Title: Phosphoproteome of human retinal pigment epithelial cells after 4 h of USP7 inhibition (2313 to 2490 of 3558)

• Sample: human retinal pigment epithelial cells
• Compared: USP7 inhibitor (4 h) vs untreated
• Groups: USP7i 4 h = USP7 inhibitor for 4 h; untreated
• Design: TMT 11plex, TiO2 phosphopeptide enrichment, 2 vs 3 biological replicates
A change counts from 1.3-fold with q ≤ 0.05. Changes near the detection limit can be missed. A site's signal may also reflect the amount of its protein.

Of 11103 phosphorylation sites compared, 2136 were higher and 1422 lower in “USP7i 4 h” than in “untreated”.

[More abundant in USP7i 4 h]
gene	site	accession	factor	same_direction_in	q
PPP1R12A	S507	O14974	1.7-fold	2/2	0.006
TNS3	S418	Q68CZ2	1.7-fold	2/2	0.001
AKAP13	S2498	Q12802	1.7-fold	2/2	0.004
RNF169	S403	Q8NCN4	1.7-fold	2/2	0.04
GATAD2B	S486	Q8WXI9	1.7-fold	2/2	0.005
SEC16A	T2054	O15027	1.7-fold	2/2	0.009
UBAP2	S254	Q5T6F2	1.7-fold	2/2	0.004
SLC35F6	S371	Q8N357	1.7-fold	2/2	0.001
PTPN14	T323	Q15678	1.7-fold	2/2	0.006
BNIP3L	S168	O60238	1.7-fold	2/2	0.01
PPFIA1	S668	Q13136	1.7-fold	2/2	0.02
SNRPD2	S2	P62316	1.7-fold	2/2	0.002
KDM2A	S692	Q9Y2K7	1.7-fold	2/2	0.001
LMO7	S960	Q8WWI1	1.7-fold	2/2	0.003
XRN2	S678	Q9H0D6	1.7-fold	2/2	0.004
RTN4	S7	Q9NQC3	1.7-fold	2/2	0.003
HSPB1	S86	P04792	1.7-fold	2/2	0.02
TUBB/TUBB4B/TUBB4A/…	T274	P07437	1.7-fold	2/2	0.006
RADX	S39	Q6NSI4	1.7-fold	2/2	0.03
DST	S2671	Q03001	1.7-fold	2/2	0.009
SYNRG	T1100	Q9UMZ2	1.7-fold	2/2	0.02
BCLAF1	S198	Q9NYF8	1.7-fold	2/2	0.005
ANLN	S276	Q9NQW6	1.7-fold	2/2	0.008
RRP1B	S706	Q14684	1.7-fold	2/2	0.002
BOD1L1	S800	Q8NFC6	1.7-fold	2/2	0.01
ADNP	S921	Q9H2P0	1.7-fold	2/2	0.004
VIM	S42	P08670	1.7-fold	2/2	0.007
HUWE1	T2889	Q7Z6Z7	1.7-fold	2/2	0.0009
DDX3X/DDX3Y	S74	O00571	1.7-fold	2/2	0.01
LIMD1	S233	Q9UGP4	1.7-fold	2/2	0.003
ARFGAP2	S433	Q8N6H7	1.7-fold	2/2	0.007
CNN3	S162	Q15417	1.7-fold	2/2	0.01
SMTN	S304	P53814	1.7-fold	2/2	0.04
PRKAA1	S486	Q13131	1.7-fold	2/2	0.001
SSB	S350	P05455	1.7-fold	2/2	0.003
AP4M1	S349	O00189	1.7-fold	2/2	0.01
COG1	S7	Q8WTW3	1.7-fold	2/2	0.008
THRAP3	S917	Q9Y2W1	1.7-fold	2/2	0.03
AHNAK	S819	Q09666	1.7-fold	2/2	0.03
TUBA1B/TUBA1A/TUBA3D/…	T334	P68363	1.7-fold	2/2	0.002
SON	S283	P18583	1.7-fold	2/2	0.002
CFAP97	S488	Q9P2B7	1.7-fold	2/2	0.008
NRBF2	S120	Q96F24	1.7-fold	2/2	0.004
DBNL	S274	Q9UJU6	1.7-fold	2/2	0.003
POP1	T365	Q99575	1.7-fold	2/2	0.01
MAPRE2	S200	Q15555	1.7-fold	2/2	0.005
BYSL	S55	Q13895	1.7-fold	2/2	0.006
THUMPD1	S119	Q9NXG2	1.7-fold	2/2	0.006
PHLDB1	S404	Q86UU1	1.7-fold	2/2	0.01
PDZD8	S496	Q8NEN9	1.7-fold	2/2	0.008
LMO7	S1400	Q8WWI1	1.7-fold	2/2	0.005
PPP1R13L	Y109	Q8WUF5	1.7-fold	2/2	0.005
WEE1	T190	P30291	1.7-fold	2/2	0.01
TSC1	S505	Q92574	1.7-fold	2/2	0.005
CLIP4	S609	Q8N3C7	1.7-fold	2/2	0.006
LMO7	S991	Q8WWI1	1.7-fold	2/2	0.0009
PPP1CA	T320	P62136	1.7-fold	2/2	0.01
ERC1	S17	Q8IUD2	1.7-fold	2/2	0.003
PYGB	S8	P11216	1.7-fold	2/2	0.01
RAI1	S1590	Q7Z5J4	1.7-fold	2/2	0.009
NUMB	S634	P49757	1.7-fold	2/2	0.03
ARHGEF2	S645	Q92974	1.7-fold	2/2	0.001
SPECC1L	S835	Q69YQ0	1.7-fold	2/2	0.002
PLEC	T4030	Q15149	1.7-fold	2/2	0.008
EDC4	S914	Q6P2E9	1.7-fold	2/2	0.003
RPL36A	S32	P83881	1.7-fold	2/2	0.008
CTTNBP2NL	S549	Q9P2B4	1.7-fold	2/2	0.004
MYO5A	S1652	Q9Y4I1	1.7-fold	2/2	0.006
ZC2HC1A	S223	Q96GY0	1.7-fold	2/2	0.005
SHMT2	S48	P34897	1.7-fold	2/2	0.02
KIF3A	S687	Q9Y496	1.7-fold	2/2	0.03
TAGLN	S181	Q01995	1.7-fold	2/2	0.007
ZBTB38	S1153	Q8NAP3	1.7-fold	2/2	0.006
ANLN	S141	Q9NQW6	1.7-fold	2/2	0.04
NUP98	T670	P52948	1.7-fold	2/2	0.03
NEK1	S810	Q96PY6	1.7-fold	2/2	0.009
RANBP2	T1393	P49792	1.7-fold	2/2	0.01
DSP	S2821	P15924	1.7-fold	2/2	0.008
CFL1	T25	P23528	1.7-fold	2/2	0.002
NUP133	S755	Q8WUM0	1.7-fold	2/2	0.003
LRBA	S2496	P50851	1.7-fold	2/2	0.03
YBX3	S324	P16989	1.7-fold	2/2	0.006
MINK1	S599	Q8N4C8	1.7-fold	2/2	0.003
CAMK2G	T37	Q13555	1.7-fold	2/2	0.008
AKAP12	T1115	Q02952	1.7-fold	2/2	0.004
EIF4B	S312	P23588	1.7-fold	2/2	0.01
RPL11	T47	P62913	1.7-fold	2/2	0.008
SYNE1	S6230	Q8NF91	1.7-fold	2/2	0.001
CCDC9B	S55	Q6ZUT6	1.7-fold	2/2	0.003

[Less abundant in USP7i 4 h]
gene	site	accession	factor	same_direction_in	q
MAP1A	S2104	P78559	1.4-fold	2/2	0.04
TMC8	S522	Q8IU68	1.4-fold	2/2	0.02
LEO1	S140	Q8WVC0	1.4-fold	2/2	0.04
ZNRF2	S82	Q8NHG8	1.4-fold	2/2	0.03
MAP1A	S1675	P78559	1.4-fold	2/2	0.02
POLR1D	S104	P0DPB5	1.4-fold	2/2	0.005
PARVA	S19	Q9NVD7	1.4-fold	2/2	0.008
SCAF1	S612 and/or S614	Q9H7N4	1.4-fold	2/2	0.006
ADAM17	S791	P78536	1.4-fold	2/2	0.008
VDAC2	S115	P45880	1.4-fold	2/2	0.03
PCYT1A	T342	P49585	1.4-fold	2/2	0.03
ZC3H13	S198	Q5T200	1.4-fold	2/2	0.02
TOPORS	S98	Q9NS56	1.4-fold	2/2	0.03
TLE3	S286	Q04726	1.4-fold	2/2	0.03
GOLGA3	S983	Q08378	1.4-fold	2/2	0.03
KIAA1671	S1701	Q9BY89	1.4-fold	2/2	0.01
ZC3H13	S877	Q5T200	1.4-fold	2/2	0.007
CCDC9	T381	Q9Y3X0	1.4-fold	2/2	0.05
RSL1D1	T340	O76021	1.4-fold	2/2	0.04
NDEL1	S198	Q9GZM8	1.4-fold	2/2	0.008
SRRM2	S838	Q9UQ35	1.4-fold	2/2	0.02
MYO10	S1883	Q9HD67	1.4-fold	2/2	0.04
IRF2BP1	S453	Q8IU81	1.4-fold	2/2	0.04
GSK3A/GSK3B	Y279	P49840	1.4-fold	2/2	0.009
FLNA	S2284	P21333	1.4-fold	2/2	0.02
TNIK	S764	Q9UKE5	1.4-fold	2/2	0.03
PDCD5	S119	O14737	1.4-fold	2/2	0.02
SLC19A1	S515	P41440	1.4-fold	2/2	0.03
RAB12	S21	Q6IQ22	1.4-fold	2/2	0.03
LBR	S71	Q14739	1.4-fold	2/2	0.01
MTCL2	S1637	O94964	1.4-fold	2/2	0.02
ZNF687	S1057	Q8N1G0	1.4-fold	2/2	0.008
SMARCA1	S116	P28370	1.4-fold	2/2	0.05
SRRM2	S799	Q9UQ35	1.4-fold	2/2	0.006
ESF1	S663	Q9H501	1.4-fold	2/2	0.007
UBE2Q1	S394	Q7Z7E8	1.4-fold	2/2	0.02
ABLIM3	S373	O94929	1.4-fold	2/2	0.008
NIPBL	S2658	Q6KC79	1.4-fold	2/2	0.006
BCL9L	S987	Q86UU0	1.4-fold	2/2	0.007
FAM76B	S193	Q5HYJ3	1.4-fold	2/2	0.02
TCOF1	T914	Q13428	1.4-fold	2/2	0.01
YEATS2	S519	Q9ULM3	1.4-fold	2/2	0.01
CAP2	S301	P40123	1.4-fold	2/2	0.02
SRRM2	S1497	Q9UQ35	1.4-fold	2/2	0.007
SASH1	S507	O94885	1.4-fold	2/2	0.02
C2CD5	S606	Q86YS7	1.4-fold	2/2	0.03
SF3B1	T248	O75533	1.4-fold	2/2	0.02
PLCE1	T2297	Q9P212	1.4-fold	2/2	0.03
MBD3	S85	O95983	1.4-fold	2/2	0.02
HNRNPUL2	S185	Q1KMD3	1.4-fold	2/2	0.007
H3C15/H3-4/H3C1	S29	Q71DI3	1.4-fold	2/2	0.03
RANGAP1	T436	P46060	1.4-fold	2/2	0.04
AHNAK	S5731	Q09666	1.4-fold	2/2	0.01
UNC93B1	S547 and/or S550	Q9H1C4	1.4-fold	2/2	0.01
TGFB1I1	S68	O43294	1.4-fold	2/2	0.04
MZT2B	S152	Q6NZ67	1.4-fold	2/2	0.01
TOP2B	S1526	Q02880	1.4-fold	2/2	0.008
HECTD4	S1075	Q9Y4D8	1.4-fold	2/2	0.03
MKI67	S1861	P46013	1.4-fold	2/2	0.01
CDC5L	T385	Q99459	1.4-fold	2/2	0.03
BUD13	S235 and/or S240	Q9BRD0	1.4-fold	2/2	0.03
CEP131	S381	Q9UPN4	1.4-fold	2/2	0.01
DHX16	T110	O60231	1.4-fold	2/2	0.009
TBC1D1	S237	Q86TI0	1.4-fold	2/2	0.02
ZNF629	S28	Q9UEG4	1.4-fold	2/2	0.03
RFTN1	S220	Q14699	1.4-fold	2/2	0.02
PRKAR2B	S114	P31323	1.4-fold	2/2	0.01
SRRM2	S802	Q9UQ35	1.4-fold	2/2	0.007
LMNA	S404	P02545	1.4-fold	2/2	0.01
SMARCC1	S328 and/or S330	Q92922	1.4-fold	2/2	0.006
DNAJB6	S277	O75190	1.4-fold	2/2	0.04
H1-5	T9	P16401	1.4-fold	2/2	0.01
MACF1	T5327	Q9UPN3	1.4-fold	2/2	0.02
ZNF740	S44	Q8NDX6	1.4-fold	2/2	0.01
MAP1B	S1280	P46821	1.4-fold	2/2	0.03
ORC1	S311	Q13415	1.4-fold	2/2	0.02
MYCBP2	S2896	O75592	1.4-fold	2/2	0.05
NASP	S189	P49321	1.4-fold	2/2	0.04
SETD2	S614	Q9BYW2	1.4-fold	2/2	0.02
PNN	S690	Q9H307	1.4-fold	2/2	0.04
KIF21A	S1212	Q7Z4S6	1.3-fold	2/2	0.03
HPS5	T562	Q9UPZ3	1.3-fold	2/2	0.02
SUN2	S110	Q9UH99	1.3-fold	2/2	0.02
CCNK	S340	O75909	1.3-fold	2/2	0.006
FOXK1	S213	P85037	1.3-fold	2/2	0.03
SMN1	S28	Q16637	1.3-fold	2/2	0.006
AKAP17A	S537	Q02040	1.3-fold	2/2	0.01
TGOLN2	S298	O43493	1.3-fold	2/2	0.05
EHMT2	S119	Q96KQ7	1.3-fold	2/2	0.04